# Phenylalanine--tRNA ligase, mitochondrial (FARS2), Homo sapiens [O95363] (entries 1 to 154 of 308)

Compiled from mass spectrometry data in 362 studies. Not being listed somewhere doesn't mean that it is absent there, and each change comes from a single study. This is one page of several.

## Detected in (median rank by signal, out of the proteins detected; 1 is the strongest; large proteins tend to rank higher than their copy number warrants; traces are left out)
blastocyst [no. 340 of 5800 (1 study)]
N/TERT-1 keratinocytes [no. 1800 of 6900 (1 study)]
SK-BR-3 cells [no. 1600 of 5600 (1 study)]
MEL202 R625G-DEG cells [no. 2200 of 7900 (1 study)]
cardiac organoids [no. 2000 of 6600 (1 study)]
lymphoma cell lines [no. 2400 of 9100 (1 study)]
PEO1 cells [no. 2100 of 6300 (1 study)]
D283 Med cells [no. 2600 of 9600 (1 study)]
skeletal muscle fibers [no. 1500 of 3200 (1 study)]
cultured breast cell line [no. 2300 of 6900 (1 study)]
DAOY cells [no. 2300 of 7000 (1 study)]
kidney tubulointerstitium [no. 2300 of 6800 (1 study)]
MDA-MB-468 cells [no. 2500 of 8200 (2 studies, 1800 to 3300)]
proximal tubular epithelial cells [no. 2300 of 6400 (1 study)]
left ventricle [no. 2300 of 6200 (3 studies, 1100 to 3700)]
MDA-MB-231-LM2 cells [no. 2100 of 5600 (1 study)]
valve interstitial cells [no. 2500 of 7600 (1 study)]
OV231 cells [no. 2400 of 7200 (1 study)]
2-cell embryo [no. 2300 of 6100 (1 study)]
myocardium [no. 2300 of 6000 (1 study)]
Hs 578T cells [no. 2300 of 5800 (1 study)]
bone marrow plasma cells [no. 2400 of 5900 (1 study)]
Hep3B2.1-7 cells [no. 2500 of 6600 (1 study)]
kidney [no. 2100 of 4500 (3 studies, 2000 to 2100)]
BT-474 cells [no. 2800 of 7700 (2 studies, 1600 to 4100)]
germinal vesicle oocytes [no. 2500 of 6000 (1 study)]
CD4+ CAR-T cells [no. 2300 of 5100 (1 study)]
T2 cells [no. 2200 of 4700 (1 study)]
MEG-01 cells [no. 2800 of 7300 (2 studies, 2600 to 3000)]
pancreatic cancer cells [no. 2500 of 5900 (2 studies, 2400 to 2700)]
SNU-423 cells [no. 2800 of 6600 (1 study)]
BT-20 cells [no. 3100 of 8100 (1 study)]
TEX cells [no. 2800 of 6800 (1 study)]
cervical squamous cell carcinoma cells [no. 2800 of 6300 (1 study)]
ovarian clear cell carcinoma cells [no. 2700 of 6100 (1 study)]
Panc 10.05 cells [no. 2600 of 5500 (1 study)]
Ramos cells [no. 2900 of 6600 (3 studies, 2700 to 3900)]
T47D cells [no. 2800 of 6200 (2 studies, 2200 to 3400)]
NCI-H660 cells [no. 3400 of 9500 (1 study)]
prostate cancer cells [no. 3500 of 9600 (1 study)]
left atrium [no. 2600 of 5300 (1 study)]
synovial membrane [no. 3000 of 7000 (1 study)]
BE(2)-C cells [no. 3100 of 7400 (1 study)]
NCI-H1975 cells [no. 3200 of 7900 (1 study)]
CD8+ CAR-T cells [no. 2900 of 6400 (1 study)]
cancer cell lines [no. 3000 of 6600 (1 study)]
heart left ventricle [no. 3000 of 6800 (2 studies, 2300 to 3800)]
skin tumor [no. 3000 of 6500 (1 study)]
Huh7 cells (Homo sapiens with Severe acute respiratory syndrome coronavirus 2) [no. 3300 of 7600 (1 study)]
bone marrow mesenchymal stem cells [no. 3200 of 7100 (1 study)]
osteosarcoma cells [no. 3200 of 7100 (1 study)]
pancreas [no. 2800 of 5500 (2 studies, 1500 to 4100)]
ARPE-19 cells [no. 3500 of 8300 (1 study)]
OV81.2 cells [no. 3300 of 7200 (1 study)]
right atrium [no. 2800 of 5200 (2 studies, 2600 to 3000)]
Huh7 cells (Homo sapiens with MERS coronavirus) [no. 3200 of 6900 (1 study)]
heart [no. 2600 of 4300 (2 studies, 2300 to 2800)]
LS180 cells [no. 4100 of 11000 (1 study)]
liver [no. 2900 of 5300 (9 studies, middle half 2500 to 3100)]
K562 cells [no. 3300 of 6900 (16 studies, middle half 2900 to 3700)]
293T cells [no. 3500 of 7600 (1 study)]
brain [no. 3200 of 6300 (1 study)]
Calu-3 cells [no. 3400 of 7400 (1 study)]
OVCAR-8 cells [no. 3200 of 6300 (2 studies, 2800 to 3500)]
293T cells (Homo sapiens with Severe acute respiratory syndrome coronavirus 2) [no. 3500 of 7600 (1 study)]
substantia nigra [no. 2900 of 5200 (1 study)]
breast tumor [no. 2800 of 4900 (3 studies, 1400 to 4300)]
H460 cells [no. 3300 of 6500 (1 study)]
LNCaP cells [no. 3500 of 7600 (2 studies, 3300 to 3700)]
cultured cancer cells [no. 3800 of 8300 (1 study)]
kidney cortex [no. 3200 of 6200 (1 study)]
Huh7 cells (Homo sapiens with SARS coronavirus) [no. 3300 of 6500 (1 study)]
MDA-MB-231 cells [no. 3400 of 6800 (10 studies, middle half 3000 to 4500)]
iPSC-derived dopaminergic neurons [no. 3900 of 8800 (1 study)]
Calu-3 cells (Homo sapiens with Severe acute respiratory syndrome coronavirus 2) [no. 3600 of 7400 (2 studies, 3500 to 3700)]
A673 cells [no. 3300 of 6300 (1 study)]
Huh7 cells [no. 3600 of 7500 (4 studies, 3200 to 5600)]
hepatocytes [no. 3000 of 5100 (3 studies, 2200 to 3000)]
iPSC-derived cardiomyocytes [no. 3900 of 8800 (2 studies, 3700 to 4100)]
U2OS cells [no. 3600 of 7600 (5 studies, 1800 to 5800)]
AML cells [no. 3300 of 6200 (2 studies, 3200 to 3300)]
OVCAR-3 cells [no. 3900 of 8700 (2 studies, 2900 to 4900)]
HAP1 cells [no. 3600 of 7100 (6 studies, 2300 to 5600)]
adrenal gland [no. 3500 of 6900 (2 studies, 3300 to 3700)]
U-87 MG cells [no. 3700 of 7900 (2 studies, 3400 to 4100)]
CD4+ T cells [no. 3700 of 7700 (2 studies, 3200 to 4300)]
PC-3 cells [no. 3700 of 7600 (3 studies, 3600 to 3900)]
LM3 cells [no. 3100 of 5300 (1 study)]
MV4-11 cells [no. 3600 of 7400 (3 studies, 3400 to 4600)]
BT-549 cells [no. 3600 of 7200 (2 studies, 3400 to 3800)]
organotypic epidermis [no. 3500 of 6700 (1 study)]
bile duct [no. 2900 of 4600 (1 study)]
exocrine pancreas [no. 3500 of 6700 (1 study)]
pancreatic islets [no. 3600 of 6900 (1 study)]
SK-MEL-239 cells [no. 2900 of 4700 (1 study)]
A549-ACE2 cells [no. 3400 of 6300 (1 study)]
Flp-In T-REx 293 cells [no. 3900 of 8300 (1 study)]
giant cell tumor of bone cells [no. 3600 of 7000 (1 study)]
THP-1 cells [no. 3000 of 4800 (2 studies, 2300 to 3600)]
NALM-6 cells [no. 3900 of 8100 (1 study)]
A549-ACE2 cells (Homo sapiens with Severe acute respiratory syndrome coronavirus 2) [no. 3500 of 6300 (1 study)]
limbal epithelial stem cells [no. 2800 of 4100 (1 study)]
22Rv1 cells [no. 3600 of 6700 (3 studies, 3300 to 4100)]
induced neurons [no. 3900 of 8000 (2 studies, 3400 to 4400)]
iPSC-derived astrocytes [no. 3600 of 6800 (3 studies, 2800 to 4700)]
MIA PaCa-2 cells [no. 3500 of 6100 (5 studies, 1300 to 4100)]
HMC3 cells [no. 4000 of 8100 (2 studies)]
osteoblasts [no. 3700 of 7100 (1 study)]
keratinocytes [no. 3100 of 4900 (1 study)]
PSN1 cells [no. 4200 of 8900 (1 study)]
LS174T cells [no. 3500 of 6000 (1 study)]
iPSC-derived microglia [no. 3700 of 6700 (2 studies, 3100 to 4300)]
colon cancer cells [no. 3500 of 6100 (1 study)]
vertebra bone marrow [no. 3300 of 5400 (1 study)]
MCF-7 cells [no. 3900 of 7300 (12 studies, middle half 3100 to 4500)]
bladder cancer cell lines [no. 3200 of 4900 (1 study)]
dermal microvascular endothelial cells [no. 3700 of 6500 (1 study)]
colorectal cancer organoids [no. 3600 of 6200 (1 study)]
Jurkat cells [no. 3900 of 7500 (9 studies, middle half 3200 to 4300)]
kidney endothelial cells [no. 4200 of 8500 (1 study)]
HepG2 cells [no. 3900 of 7200 (15 studies, middle half 3200 to 4700)]
primary hepatocytes [no. 3400 of 5400 (2 studies, 3300 to 3400)]
luminal progenitor cells [no. 3500 of 5800 (1 study)]
colon goblet cells [no. 3800 of 6800 (1 study)]
cancer-associated fibroblasts [no. 3700 of 6400 (1 study)]
A549 cells (Homo sapiens with Simian adenovirus Y25 with Severe acute respiratory syndrome coronavirus 2) [no. 3700 of 6400 (1 study)]
aortic endothelial cells [no. 4300 of 8600 (1 study)]
Caco-2 cells (Homo sapiens with Severe acute respiratory syndrome coronavirus 2) [no. 4000 of 7400 (1 study)]
liver spheroids [no. 3600 of 5900 (1 study)]
lung endothelial cells [no. 4300 of 8500 (1 study)]
HEK293T cells [no. 4200 of 8000 (8 studies, middle half 3300 to 5200)]
UM-UC-3 cells [no. 3400 of 5200 (1 study)]
SW620 cells [no. 4000 of 7200 (2 studies, 3800 to 4100)]
cardiac endothelial cells [no. 4300 of 8400 (1 study)]
H441 cells [no. 4200 of 7700 (2 studies, 3900 to 4400)]
MCF10A cells [no. 4000 of 7200 (5 studies, 1600 to 4400)]
iPSC-derived endothelial cells [no. 3900 of 6700 (1 study)]
A549 cells (Homo sapiens with Influenza A virus) [no. 4500 of 8800 (2 studies, 3500 to 5400)]
iPSC-derived retinal pigment epithelium [no. 4200 of 7600 (1 study)]
SCaBER cells [no. 3500 of 5400 (1 study)]
glioblastoma cells [no. 4100 of 7200 (3 studies, 3800 to 7000)]
jejunal enteroids [no. 3900 of 6700 (1 study)]
peripheral blood leukemia cells [no. 3600 of 5800 (1 study)]
HUVEC [no. 4200 of 7500 (4 studies, 3000 to 4800)]
HT-1080 cells [no. 4400 of 8500 (2 studies, 4000 to 4900)]
A2780 cells [no. 4100 of 7300 (1 study)]
Caco-2 cells [no. 4100 of 7100 (2 studies, 3900 to 4200)]
leukemic stem/progenitor cells [no. 4300 of 7800 (1 study)]
A549 cells [no. 4300 of 7700 (10 studies, middle half 4000 to 5000)]
OECM-1 cells [no. 4000 of 6700 (1 study)]
NB1 cells [no. 4500 of 8300 (2 studies, 3900 to 5000)]
induced pluripotent stem cells [no. 4400 of 7900 (10 studies, middle half 3900 to 5100)]
exocrine pancreas parenchyma [no. 3800 of 5900 (1 study)]
aortic smooth muscle cells [no. 3600 of 5300 (1 study)]